# Spata21 Spermatogenesis-associated protein 21, Mus musculus [Q8BHW6]

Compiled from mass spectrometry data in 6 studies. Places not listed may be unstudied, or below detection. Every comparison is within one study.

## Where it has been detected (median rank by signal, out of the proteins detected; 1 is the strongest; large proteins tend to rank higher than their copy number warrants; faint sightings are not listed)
• round spermatids: rank 2600 of 5200 (1 study)
• testis: rank 2700 of 5500 (4 studies, 2200 to 3200)

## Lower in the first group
• testis of six-week-old male C57 mice | NHWD870 (4 mg/kg, 3 weeks) vs untreated | 1.6x (n=3)